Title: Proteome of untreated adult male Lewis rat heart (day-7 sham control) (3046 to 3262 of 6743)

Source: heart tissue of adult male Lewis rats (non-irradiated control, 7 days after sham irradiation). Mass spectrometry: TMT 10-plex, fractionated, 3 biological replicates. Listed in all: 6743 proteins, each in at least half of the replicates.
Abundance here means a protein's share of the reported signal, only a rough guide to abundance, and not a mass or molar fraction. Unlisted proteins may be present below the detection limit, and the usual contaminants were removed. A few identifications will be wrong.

Actl6a [Q4KM87]: 41 ppm; Chchd2 [Q5BJB3]: 41 ppm; Fbln1 [D3ZQ25]: 41 ppm; Cd300lg [M0R459]: 40 ppm; St3gal5 [Q68G12]: 40 ppm; Ccdc6 [D4AEK9]: 40 ppm; Efnb3 [G3V7D4]: 40 ppm; Arhgef17 [A0A0G2JXT9]: 40 ppm; Tes [Q2LAP6]: 40 ppm; Abi3bp [F1M9R4]: 40 ppm; Rpusd4 [Q4QQT0]: 40 ppm; Chl1 [M0RC17]: 40 ppm; Pik3c2a [D3ZTF6]: 40 ppm; Mast2 [A0A0G2K212]: 40 ppm; Nudcd3 [Q32PY7]: 40 ppm; Pip4k2c [G3V9W5]: 40 ppm; Lims2 [A0A0G2KAE1]: 40 ppm; Osbpl1a [Q8K4M9]: 40 ppm; Pcsk6 [Q63415]: 40 ppm; Lyrm7 [B4F7A1]: 40 ppm; Ankhd1 [E9PTK9]: 40 ppm; S100a9 [A0A0H2UHJ1]: 40 ppm; Scyl2 [D4A1Y0]: 40 ppm; Uncharacterized protein (M0RBI3): 40 ppm; Mad1l1 [D3ZIV3]: 40 ppm; Pfdn6 [Q6MGC4]: 40 ppm; Cmpk2 [D3ZC63]: 40 ppm; Plod1 [D3ZQ74]: 40 ppm; Ppp1r21 [F1LYZ8]: 40 ppm.
Mtpn [P62775]: 40 ppm; Pip4k2b [O88377]: 40 ppm; Cc2d1a [Q66HA5]: 40 ppm; Efemp1 [Q6AXN2]: 40 ppm; Gcc2 [D3ZZL9]: 40 ppm; Epb41l3 [G3V874]: 40 ppm; Bcas2 [B5DFM8]: 40 ppm; Gucy1b1 [Q80WY4]: 40 ppm; Mrs2 [Q9ET09]: 40 ppm; Hspbp1 [Q6IMX7]: 40 ppm; Gpr107 [D3ZWZ9]: 40 ppm; C4bpa [A9CME3]: 40 ppm; Cpn2 [B1H247]: 40 ppm; Tmem33 [Q9Z142]: 40 ppm; Ncbp1 [Q56A27]: 40 ppm; Nucb2 [Q9JI85]: 40 ppm; Cops8 [Q6P4Z9]: 40 ppm; Maea [Q5RKJ1]: 40 ppm; Spr [B2RYK3]: 40 ppm; Tsc2 [D3ZLW4]: 40 ppm; Ccdc25 [D4AAU6]: 39 ppm; Herc1 [A0A0G2JTT6]: 39 ppm; Tra2b [P62997]: 39 ppm; Erh [A0A0G2KAN5]: 39 ppm; Dnajc15 [D3ZCM4]: 39 ppm; Clic1 [Q6MG61]: 39 ppm; Naprt [Q6XQN1]: 39 ppm; Trim3 [G3V8D6]: 39 ppm; Cfhr1 [Q5I0M3]: 39 ppm.
Arhgef37 [A1IGU3]: 39 ppm; Hdgfl3 [Q923W4]: 39 ppm; Sos1 [D4A3T0]: 39 ppm; Bin3 [F1LN96]: 39 ppm; LOC100911101 [D4AAU8]: 39 ppm; Hmgn2 [P18437]: 39 ppm; Dynlrb1 [P62628]: 39 ppm; Surf6 [Q5BJZ4]: 39 ppm; Fbn2 [Q9WUH9]: 39 ppm; Ubqln1 [A0A140TAI1]: 39 ppm; Nf1 [F1LM28]: 39 ppm; March5 [B0BNF6]: 39 ppm; Apip [D3ZUI1]: 39 ppm; Xab2 [Q99PK0]: 39 ppm; Gapdhl2 [A0A0G2K3I6]: 39 ppm; Wdr7 [Q9ERH3]: 39 ppm; Pycr2 [Q6AY23]: 39 ppm; Sptbn2 [F1MA36]: 39 ppm; Tmem245 [D3ZR79]: 39 ppm; Ntpcr [D4A478]: 39 ppm; Magi1 [A0A0G2JZE4]: 39 ppm; Vps4b [Q4KLL7]: 39 ppm; Srsf2 [Q6PDU1]: 39 ppm; Lancl2 [Q68FQ9]: 39 ppm; Mrps16 [D4A7X1]: 39 ppm; Pcyox1l [B5DEI0]: 39 ppm; Exoc3l4 [B2GUV9]: 39 ppm; Ewsr1 [A0A140UHY3]: 39 ppm; Gcat [A0A0G2K2Q2]: 39 ppm.
Tpp1 [Q9EQV6]: 39 ppm; Itfg1 [Q5U355]: 39 ppm; crp [H6X2W3]: 39 ppm; Nasp [Q66HD3]: 39 ppm; Nutf2 [P61972]: 39 ppm; Pdxk [G3V647]: 39 ppm; Abraxas2 [D4A415]: 39 ppm; Gnb4 [O35353]: 39 ppm; Clptm1 [B2RYF6]: 39 ppm; Lemd2 [Q4KM57]: 39 ppm; Gpat3 [Q4V8J4]: 38 ppm; Nf1x [F2Z3R4]: 38 ppm; Gng12 [G3V6P8]: 38 ppm; Ube2r2 [B2RZ96]: 38 ppm; Ccz1b [A0A140UHX9]: 38 ppm; Trak2 [A0A0G2K434]: 38 ppm; Gmfb [Q63228]: 38 ppm; Rraga [Q63486]: 38 ppm; Kif1bp [G3V614]: 38 ppm; Fat4 [D3ZEH1]: 38 ppm; UPF0729 protein C18orf32 homolog (B1WC88): 38 ppm; Ttc39c [A0A0G2JXC8]: 38 ppm; Fxyd1 [O08589]: 38 ppm; Camk1 [Q63450]: 38 ppm; Smpd4 [F1MAK9]: 38 ppm; Colec12 [Q4V885]: 38 ppm; Mpdz [O55164]: 38 ppm; Dennd4b [F1LTT7]: 38 ppm; Gtpbp8 [Q5BK22]: 38 ppm.
Cyth1 [B2GUV0]: 38 ppm; Uncharacterized protein (M0R7E6): 38 ppm; Apol11a [F1M512]: 38 ppm; Sdcbp [Q9JI92]: 38 ppm; Kif21a [D4A1V5]: 38 ppm; Pdcd10 [Q6NX65]: 38 ppm; Cog2 [D3ZT01]: 38 ppm; Sparcl1 [G3V7X5]: 38 ppm; Carhsp1 [Q9WU49]: 38 ppm; Chtopl1 [M0RDD7]: 38 ppm; Tomm40l [A4F267]: 38 ppm; Xpo4 [D3ZQI6]: 38 ppm; Isca1 [Q80W96]: 38 ppm; Mlf2 [D3ZPN3]: 38 ppm; Wdr61 [A0A0G2K648]: 38 ppm; Egln1 [P59722]: 38 ppm; Ifit3 [Q6AYE7]: 38 ppm; Txndc12 [B0BN97]: 38 ppm; Tcea1 [Q4KLL0]: 38 ppm; Ttc39b [D3ZC96]: 38 ppm; Nmd3 [F6PUQ7]: 38 ppm; Ensa [P60841]: 38 ppm; Camsap1 [A0A0G2K5T1]: 38 ppm; Mrps10 [A0A0G2K7L0]: 38 ppm; Cul4b [D3ZK73]: 38 ppm; Dhrs7b [Q5RJY4]: 38 ppm; Pla2g6 [P97570]: 38 ppm; Ube2z [Q3B7D1]: 38 ppm; Rilpl1 [A0A0G2K2U5]: 38 ppm.
GLTP [B0BNM9]: 38 ppm; Uncharacterized protein (F1LU03): 38 ppm; Egfr [E7CXR8]: 38 ppm; Bpnt2 [D4AD37]: 38 ppm; Jam2 [Q3MHC0]: 38 ppm; Sec61a1 [P61621]: 38 ppm; Dnajc25 [F1LQT0]: 37 ppm; Dnajc16 [Q5FVM7]: 37 ppm; Ube2k [D3ZXS8]: 37 ppm; F9 [P16296]: 37 ppm; Adck5 [G3V9I7]: 37 ppm; Apoa2 [P04638]: 37 ppm; Rela [Q7TQN4]: 37 ppm; Eri3 [A0A1B0GWR1]: 37 ppm; Pde4dip [F1M7R5]: 37 ppm; Mospd2 [D4A4X7]: 37 ppm; Nup58 [P70581]: 37 ppm; Mob2 [D3ZLX3]: 37 ppm; Thbd [O35370]: 37 ppm; Uqcc3 [P0CD94]: 37 ppm; sur1 [Q70X89]: 37 ppm; Hint3 [F1M9G8]: 37 ppm; Homer2 [O88801]: 37 ppm; Ttc7b [B5DFB4]: 37 ppm; Atrn [Q99J86]: 37 ppm; Dapk3 [O88764]: 37 ppm; Ptpn9 [Q641Z2]: 37 ppm; Cmc2 [D4A471]: 37 ppm; Tbc1d5 [F1M9Q1]: 37 ppm.
Lyrm1 [B2RYU8]: 37 ppm; Taok2 [F1LSD5]: 37 ppm; Hmgn3 [M0R953]: 37 ppm; Cog6 [Q68FP9]: 37 ppm; Pck2 [B2RYG2]: 37 ppm; Ap3s2 [B0BNM6]: 37 ppm; Pycard [G3V8L1]: 37 ppm; S100a1 [P35467]: 37 ppm; CARM1 [A0A068FP44]: 37 ppm; Adgrf5 [Q9WVT0]: 37 ppm; Sp100 [F7FPF5]: 37 ppm; Pitpnm1 [Q5U2N3]: 37 ppm; Acbd6 [Q5RJK8]: 37 ppm; Urgcp [F1M5F4]: 37 ppm; LOC102553386 [A0A0G2KB55]: 37 ppm; Igbp1 [O08836]: 37 ppm; Slc25a51 [Q52KK3]: 37 ppm; Tbcd [F1M1D5]: 37 ppm; Ankle2 [A0A0G2JXE5]: 37 ppm; Snx3 [Q5U211]: 37 ppm; Pdcd11 [D3ZNI3]: 36 ppm; Shoc2 [Q6AYI5]: 36 ppm; Chid1 [A0JPQ9]: 36 ppm; Ndufaf5 [B2GV71]: 36 ppm; Dctn6 [D4ADD8]: 36 ppm; Herc2 [A0A0G2JUC9]: 36 ppm; Ctsh [A0A0G2K8H6]: 36 ppm; Arfgap3 [Q4KLN7]: 36 ppm; Snx12 [A0A096MKE2]: 36 ppm.
Abca9 [A0A0G2K3S4]: 36 ppm; Rapgef2 [A0A0G2JU11]: 36 ppm; Beta II spectrin-short isoform (Q8VI65): 36 ppm; Tbcc [B2GUZ7]: 36 ppm; Ppcs [D4A6X7]: 36 ppm; Kif16b [D3ZFN9]: 36 ppm; Zbtb20 [D4A1U1]: 36 ppm; Vwa7 [Q6MG64]: 36 ppm; Acbd5 [B1H213]: 36 ppm; Homer3 [Q9Z2X5]: 36 ppm; Tango2 [A0A0G2JXP4]: 36 ppm; Chmp1b [B4F787]: 36 ppm; Mbnl1 [A0A0G2JX72]: 36 ppm; Hexa [Q641X3]: 36 ppm.